**Candida albicans YDJ1, Type I HSP40 co-chaperone**

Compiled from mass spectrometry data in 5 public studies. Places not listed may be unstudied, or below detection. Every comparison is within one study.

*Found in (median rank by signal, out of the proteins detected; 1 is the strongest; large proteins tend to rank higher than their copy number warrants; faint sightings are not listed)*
• cultured cells [#240 of 3600 (3 studies, 170 to 380)]
• bone marrow-derived macrophages (Mus musculus with Candida albicans) [#1100 of 9300 (1 study)]

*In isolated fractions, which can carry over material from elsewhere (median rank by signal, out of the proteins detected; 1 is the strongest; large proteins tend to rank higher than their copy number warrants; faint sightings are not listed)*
• cultured cells, mitochondria [#130 of 2000 (1 study)]

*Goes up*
• Candida albicans SC5314 cells; YNB-NAG vs YNB minimal medium: 1.6x (n=4)
• Candida albicans SC5314 cells; Spider medium vs YNB minimal medium: 1.6x (n=4)